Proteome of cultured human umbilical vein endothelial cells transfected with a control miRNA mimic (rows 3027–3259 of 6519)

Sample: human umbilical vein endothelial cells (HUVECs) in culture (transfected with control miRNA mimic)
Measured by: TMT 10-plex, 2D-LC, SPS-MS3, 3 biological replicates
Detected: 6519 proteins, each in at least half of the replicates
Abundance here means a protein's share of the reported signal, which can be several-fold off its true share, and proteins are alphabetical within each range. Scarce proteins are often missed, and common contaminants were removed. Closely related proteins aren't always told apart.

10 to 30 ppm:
ACAP2
ADAM17
ADGRG6
APOE
APOO
ARFIP2
ARIH1
ARMC10
ARMCX2
ATL2
ATOX1
ATP11C
BID
BNIP1
C11orf54
C1orf167
CAMSAP1
CBR3
CC2D1B
CCNK
CD47
CDC42EP1
CDK2
CDK6
CDK7
CERT1
CHCHD4
CHMP2A
CLEC3B
CLN5
CNPY3
COA3
COA6
COBLL1
COG2
COG6
COL8A1
COMMD1
CRELD1
CRNKL1
CRYAB
CRYL1
CRYZL1
CSNK2A1
CTBP1
CXorf38
CYP20A1
DAD1
DAG1
DCBLD2
DCUN1D3
DDX41
DHX16
DOHH
DPY19L1
DTD1
ECD
ECI1
EGLN1
EIF1B
EMC10
EMC4
ENDOD1
ERAL1
ERAP2
ERI3
EXOSC5
EXOSC6
FADS3
FBN2
FMR1
FNBP4
GALNS
GMPR
GNAQ
GNB1
GNB4
GOLT1B
GPRC5A
GSTM2
GTF2A1
HIF1AN
HSF1
IAH1
IGF2
ILKAP
IMPACT
INTS1
IPO11
IPO8
IRAK4
IRF3
IRF5
KANK2
KAT14
KIF4A
KRAS
L3HYPDH
LAMTOR5
LANCL1
LEMD3
LGALS8
MAN1A2
MAP4K5
MAPK9
MAPKAPK2
MED24
METTL13
MFSD10
MICALL1
MNAT1
MOSPD2
MRPL21
MRPL40
MRPS10
MRPS21
MRPS28
MRPS30
MRPS35
MTPAP
MTX2
MYADM
NADSYN1
NAGA
NCOR2
NELFA
NENF
NFS1
NGLY1
NOL10
NPEPL1
NT5C2
NTPCR
NUB1
NUDCD2
ODR4
OGT
PCBD1
PCCA
PCID2
PDLIM3
PGGT1B
PHLDB2
PIWIL2
PLCH1
POLR2D
POLR2G
POSTN
PPM1A
PPP1R13L
PRAF2
PRORP
PRPF38B
PSME3IP1
PSTPIP2
PTX3
PYM1
QTRT1
RAB13
RAB40C
RAB6C
RAP2B
RAPGEF2
RAPH1
RBBP5
RBBP6
RBM15
RBM6
RCL1
RDH14
RIPK1
RIPK2
RNF181
RPA3
RPP30
RRP8
S1PR1
SAMD9
SEH1L
SH3D19
SLC30A7
SLC4A1AP
SLTM
SMAP1
SNRPF
SNX17
SPC24
SRPX2
SSR3
STAG1
STX5
TAB1
TAOK3
TAP2
TBC1D15
TCF25
TDRD9
TFB2M
TFIP11
TGFB1
TIMM10
TIMM9
TINAGL1
TM9SF4
TMEM123
TMEM30A
TNFRSF10D
TRAPPC12
TRIAP1
TRIP6
TTC38
UBE2E1
UBE2G2
UBXN7
UHRF2
URM1
UTP11
VIPAS39
VPS8
WAC
WDR37
WDR46
WDR55
WDR77
WDR82
WIZ
WTAP
WWTR1
XRCC4
ZC3H7B
ZFPL1
ZSWIM6
ZSWIM8